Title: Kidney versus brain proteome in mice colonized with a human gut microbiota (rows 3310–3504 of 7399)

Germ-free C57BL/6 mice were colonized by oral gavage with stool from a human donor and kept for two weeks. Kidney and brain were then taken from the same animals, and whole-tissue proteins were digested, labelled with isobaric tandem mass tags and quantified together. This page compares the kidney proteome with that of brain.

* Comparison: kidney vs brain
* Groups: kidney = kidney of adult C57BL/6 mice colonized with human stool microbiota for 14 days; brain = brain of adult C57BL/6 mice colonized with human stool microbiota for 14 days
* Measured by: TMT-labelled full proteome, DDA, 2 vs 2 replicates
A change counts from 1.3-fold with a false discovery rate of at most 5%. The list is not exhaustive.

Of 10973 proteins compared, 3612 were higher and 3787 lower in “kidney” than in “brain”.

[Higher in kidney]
Mrpl12: 2×, q=0.0001; Fh: 2×, q=0.0001; Chchd3: 2×, q=0.0001; Mrps11: 2×, q=0.0001; Tmem88: 2×, q=0.0001; Masp2: 1.9×, q=0.0003; Aup1: 1.9×, q=0.002; Slc25a1: 1.9×, q=0.0002; Prorsd1: 1.9×, q=0.0001; Pml: 1.9×, q=0.0001; Vamp5: 1.9×, q=0.0001; Scyl3: 1.9×, q=0.0001; Dnajc19: 1.9×, q=0.0001; Rasip1: 1.9×, q=0.0001; Mrpl41: 1.9×, q=0.0001; Parp3: 1.9×, q=0.0001; Rpn2: 1.9×, q=0.0002; Hspe1: 1.9×, q=0.0001; Jpt2: 1.9×, q=0.0002; Stt3a: 1.9×, q=0.0003; Fpgs: 1.9×, q=0.0001; Mrpl34: 1.9×, q=0.0001; Ccdc51: 1.9×, q=0.0001; Timm8b: 1.9×, q=0.0001; Paqr7: 1.9×, q=0.0001; Prg4: 1.9×, q=0.0006; Fli1: 1.9×, q=0.0002; Rilp: 1.9×, q=0.0002; Gstm1: 1.9×, q=0.0009; Alox12: 1.9×, q=0.0001.
Metap1d: 1.9×, q=0.0004; Fxn: 1.9×, q=0.0002; Glrx5: 1.9×, q=0.0001; Galt: 1.9×, q=0.0002; Prr5: 1.9×, q=0.0001; UPF0688 protein C1orf174 homolog (Q80WR5): 1.9×, q=0.0001; Ormdl1: 1.9×, q=0.0002; Hgsnat: 1.9×, q=0.0001; Acsl1: 1.9×, q=0.003; Lmf2: 1.9×, q=0.0001; Tmem214: 1.9×, q=0.0002; Mrpl24: 1.9×, q=0.0001; Flad1: 1.9×, q=0.0001; Mocs1: 1.9×, q=0.0002; Tmed10: 1.9×, q=0.0003; Tnxb: 1.9×, q=0.0001; Nt5dc2: 1.9×, q=0.0008; Ig kappa chain V-II region 2S1.3 (P01629): 1.9×, q=0.03; Nucb2: 1.9×, q=0.0002; Ctnnal1: 1.9×, q=0.0001; Myl6: 1.9×, q=0.0001; Taldo1: 1.9×, q=0.0001; Serpinb9g: 1.9×, q=0.0002; Sik1: 1.9×, q=0.0006; Vasp: 1.9×, q=0.0003; Mrps5: 1.9×, q=0.0002; Rab34: 1.9×, q=0.0002; Mtnap1: 1.9×, q=0.0002; Mapk12: 1.9×, q=0.0002; Copb2: 1.9×, q=0.0002.
Sat2: 1.9×, q=0.0002; Slfn5: 1.9×, q=0.0002; Mgat3: 1.9×, q=0.0002; Adck5: 1.9×, q=0.0007; Slc46a1: 1.9×, q=0.0002; Tor4a: 1.9×, q=0.0002; Rnf139: 1.9×, q=0.0002; Casp1: 1.9×, q=0.0002; Creg1: 1.9×, q=0.001; Abcc10: 1.9×, q=0.0002; Ecm1: 1.9×, q=0.0002; Kdr: 1.9×, q=0.0002; Tcirg1: 1.9×, q=0.0002; Tradd: 1.9×, q=0.0002; Gp1bb: 1.9×, q=0.0002; Arhgap27: 1.9×, q=0.0002; Bola3: 1.9×, q=0.0002; Rps6ka3: 1.9×, q=0.0002; Mrps12: 1.9×, q=0.0002; Syne2: 1.9×, q=0.0002; Tmed2: 1.9×, q=0.0002; Sft2d3: 1.9×, q=0.0002; Gusb: 1.9×, q=0.0005; Gtpbp6: 1.9×, q=0.0002; Abcc1: 1.9×, q=0.0002; Masp1: 1.9×, q=0.0002; H-2 class II histocompatibility antigen, E-Q beta chain (P20040): 1.9×, q=0.0002; Cmklr1: 1.9×, q=0.0002; Ets1: 1.9×, q=0.0002; Pgm2: 1.9×, q=0.0002.
Msrb1: 1.9×, q=0.0002; Vrk3: 1.9×, q=0.0002; Ift25: 1.9×, q=0.0002; Marveld1: 1.9×, q=0.0002; Gga2: 1.9×, q=0.0002; Abca3: 1.9×, q=0.0002; Prcp: 1.9×, q=0.0002; Mix23: 1.9×, q=0.0002.

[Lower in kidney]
Evi5l: 2.5×, q=7e-05; Pip5k1b: 2.5×, q=7e-05; Ggps1: 2.5×, q=7e-05; Ociad2: 2.5×, q=0.0001; Jun: 2.5×, q=0.0001; Arhgef2: 2.5×, q=7e-05; Apc: 2.5×, q=7e-05; Oas1a: 2.5×, q=7e-05.
Calcoco1: 2.5×, q=7e-05; Map3k12: 2.5×, q=7e-05; Ryr3: 2.5×, q=7e-05; Ampd2: 2.5×, q=7e-05; Prpf40b: 2.5×, q=7e-05; AW551984: 2.5×, q=7e-05; Otud7a: 2.5×, q=7e-05; Sema6d: 2.5×, q=7e-05.
Tmem132e: 2.5×, q=7e-05; Sfxn4: 2.5×, q=0.0001; Irgq: 2.5×, q=7e-05; Nmral1: 2.5×, q=7e-05; Ap2a2: 2.5×, q=7e-05; Npepps: 2.5×, q=7e-05; Pitpna: 2.5×, q=7e-05; Ppp1r13b: 2.5×, q=7e-05.
Flot1: 2.5×, q=7e-05; Vstm2l: 2.5×, q=7e-05; Ppfia2: 2.5×, q=7e-05; Avp: 2.5×, q=0.0007; Kif3b: 2.5×, q=7e-05; Ccdc92b: 2.5×, q=8e-05; Fv1: 2.5×, q=7e-05; Dipk1b: 2.5×, q=0.004.
Mzt2: 2.5×, q=8e-05; Neo1: 2.5×, q=7e-05; Kctd13: 2.5×, q=7e-05; Phkg1: 2.5×, q=7e-05; Uncharacterized protein C1orf198 homolog (Q8C3W1): 2.5×, q=7e-05; Lrsam1: 2.5×, q=7e-05; Chmp1b2: 2.5×, q=7e-05; Ubqln2: 2.5×, q=7e-05.
Clmp: 2.5×, q=7e-05; Mapk3: 2.5×, q=7e-05; Itm2c: 2.5×, q=7e-05; Dennd6b: 2.5×, q=9e-05; Tiam2: 2.5×, q=7e-05; Myt1l: 2.5×, q=7e-05; Ids: 2.5×, q=7e-05; Ephb3: 2.5×, q=7e-05.
Bhmt: 2.5×, q=0.02; Ntmt1: 2.5×, q=7e-05; Rab8b: 2.5×, q=9e-05; Pcbp4: 2.5×, q=0.0003; Lnpk: 2.4×, q=7e-05; Unc119: 2.4×, q=7e-05; Tia1: 2.4×, q=7e-05; Napepld: 2.4×, q=7e-05.
Abhd4: 2.4×, q=7e-05; Glra3: 2.4×, q=7e-05; Pithd1: 2.4×, q=7e-05; Gucy1b1: 2.4×, q=7e-05; Zc3h10: 2.4×, q=7e-05; Lrfn3: 2.4×, q=7e-05; Phaf1: 2.4×, q=7e-05; Vps37d: 2.4×, q=9e-05.
Itgb1bp1: 2.4×, q=8e-05; Rnf157: 2.4×, q=7e-05; Znf521: 2.4×, q=7e-05; Tceal1: 2.4×, q=7e-05; Mrfap1: 2.4×, q=7e-05; Pin1: 2.4×, q=7e-05; Atg2b: 2.4×, q=7e-05; Tanc2: 2.4×, q=7e-05.
Hapln4: 2.4×, q=7e-05; Tubal3: 2.4×, q=7e-05; Ppp6r2: 2.4×, q=7e-05; Fam117b: 2.4×, q=7e-05; Hivep2: 2.4×, q=0.0003; Znf280c: 2.4×, q=0.0001; Purb: 2.4×, q=7e-05; Hectd4: 2.4×, q=7e-05.
Pafah1b1: 2.4×, q=7e-05; Osbpl7: 2.4×, q=8e-05; Ppm1h: 2.4×, q=7e-05; Sh3bgrl3: 2.4×, q=7e-05; Thop1: 2.4×, q=7e-05; Pnoc: 2.4×, q=0.0003; Sptan1: 2.4×, q=7e-05; Grip2: 2.4×, q=7e-05.
Slain1: 2.4×, q=7e-05; Dnajb6: 2.4×, q=7e-05; Rab3gap2: 2.4×, q=7e-05; Zcchc18: 2.4×, q=8e-05; Mblac2: 2.4×, q=7e-05; Prex2: 2.4×, q=7e-05; Clta: 2.4×, q=9e-05; Ndel1: 2.4×, q=7e-05.
Garem2: 2.4×, q=0.0001.